# Male versus female blood plasma proteins in pink salmon (Oncorhynchus gorbuscha) caught in the Indera River

Adult pink salmon that had entered fresh water on their spawning migration were caught in the Indera River, which flows into the White Sea. After brief holding in freshwater tanks, plasma from males was compared with plasma from females by label-free mass spectrometry. In maturing females, estrogen induces the liver to release vitellogenins (yolk precursors) and choriogenins (egg-envelope precursors) into the blood.

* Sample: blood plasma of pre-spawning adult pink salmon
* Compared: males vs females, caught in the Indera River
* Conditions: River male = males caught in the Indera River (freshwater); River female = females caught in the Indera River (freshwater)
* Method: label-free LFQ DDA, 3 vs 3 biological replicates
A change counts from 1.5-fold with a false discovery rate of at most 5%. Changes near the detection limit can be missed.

Of 508 proteins compared, 11 were higher and 39 lower in “River male” than in “River female”.

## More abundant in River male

| id | protein | factor | consistent replicates |
| --- | --- | --- | --- |
| LOC109908579 | Biotinidase | 100-fold | 3/3 |
| LOC112220509 | Pentraxin fusion protein-like | 11-fold | 3/3 |
| ptgds | Prostaglandine D synthase | 10-fold | 3/3 |
| LOC112230398 | Complement C3-like | 9.6-fold | 3/3 |
| ttr | Transthyretin | 6.8-fold | 3/3 |
| Q9DDV9 | Complement component C3-4 | 6.3-fold | 3/3 |
| LOC109865657 | Complement C3 | 4.2-fold | 3/3 |
| GSONMT00061490001 | Uncharacterized protein | 2.7-fold | 3/3 |
| P79825 | Hemopexin | 2.7-fold | 3/3 |
| LOC109880643 | Hemopexin-like | 2.3-fold | 3/3 |
| ahsg1 | Cystatin fetuin-A-type domain-containing protein | 2.1-fold | 3/3 |

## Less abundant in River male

| id | protein | factor | consistent replicates |
| --- | --- | --- | --- |
| A0A2Z5TMS0 | Choriogenin H beta | 570-fold | 3/3 |
| A0A8C7SU96 | Choriogenin H alpha | 160-fold | 3/3 |
| A0A8C7TJ43 | Uncharacterized protein | 160-fold | 3/3 |
| B0YPD2 | Zona pellucida sperm-binding protein 3 | 130-fold | 3/3 |
| B7XGC4 | Vitellogenin | 130-fold | 3/3 |
| LOC116368092 | Phosvitin | 120-fold | 3/3 |
| A0A059PXT8 | Vitellogenin As | 97-fold | 3/3 |
| LOC112218644 | Zona pellucida sperm-binding protein 3-like | 74-fold | 3/3 |
| U3LZU0 | Vitellogenin C | 71-fold | 3/3 |
| A0A8C7PXB3 | Coagulation factor XIII, A1 polypeptide a, tandem duplicate 1 | 62-fold | 2/2 |
| LOC110510190 | Apolipoprotein A-IV | 55-fold | 2/2 |
| gnmt | Glycine N-methyltransferase | 46-fold | 2/2 |
| A0A8C8LMI8 | Glutathione peroxidase 3 | 25-fold | 2/2 |
| LOC109879517 | Nothepsin | 17-fold | 2/2 |
| LOC112220278 | Betaine--homocysteine S-methyltransferase 1-like | 14-fold | 2/2 |
| LOC109883787 | Fatty acid-binding protein, heart-like | 9.7-fold | 3/3 |
| GSONMT00079496001 | DUF4430 domain-containing protein | 8-fold | 3/3 |
| A0A8C7CDZ2 | Cerebellin 6 | 6.9-fold | 2/2 |
| LOC109871899 | Pancreatic alpha-amylase | 4.9-fold | 3/3 |
| LOC112241299 | Fish-egg lectin-like | 4.1-fold | 3/3 |
| ahcy | Adenosylhomocysteinase | 3.8-fold | 3/3 |
| GSONMT00059992001 | Hcy-binding domain-containing protein | 3.7-fold | 3/3 |
| A0A8C7QXL8 | Homogentisate 1,2-dioxygenase | 3.6-fold | 3/3 |
| LOC109889110 | Malate dehydrogenase, cytoplasmic-like | 3.1-fold | 3/3 |
| A0A8C8JSQ2 | Ig-like domain-containing protein | 2.6-fold | 3/3 |
| LOC100135850 | Sex hormone-binding globulin | 2.5-fold | 3/3 |

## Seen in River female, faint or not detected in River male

| gene or accession | protein name | replicates detected |
| --- | --- | --- |
| B0YPD1 | Choriogenin H beta | 3/3 |
| LOC109889424 | Zona pellucida sperm-binding protein 4 | 3/3 |
| LOC109898191 | Vitellogenin | 3/3 |
| LOC109902322 | Nardilysin b (N-arginine dibasic convertase) | 3/3 |
| LOC109867291 | Zona pellucida sperm-binding protein 3 | 3/3 |
| A0A8C7HJ27 | Zona pellucida sperm-binding protein 4 | 3/3 |
| A0A8C8JMP8 | WAP four-disulfide core domain 2 | 3/3 |
| LOC112256106 | Fructose-bisphosphate aldolase B-like | 3/3 |
| GSONMT00036938001 | FAM20 C-terminal domain-containing protein | 3/3 |
| LOC109875426 | Coatomer subunit beta-like | 3/3 |
| LOC112248346 | Glutathione S-transferase theta-1-like | 3/3 |
| GSONMT00051847001 | Glutathione peroxidase | 3/3 |
| pcbd1 | Pterin-4 alpha-carbinolamine dehydratase 1 | 3/3 |

Females carry far more vitellogenins, phosvitin, choriogenins and zona pellucida proteins, as expected from estrogen-driven liver output during oocyte maturation. Several normally intracellular liver enzymes are also higher in female plasma, including glycine N-methyltransferase, betaine–homocysteine S-methyltransferase, adenosylhomocysteinase and homogentisate dioxygenase, which suggests leakage from a highly active liver. Males have more biotinidase, several complement C3 forms, prostaglandin D synthase and transthyretin, but each sex is represented by very few fish.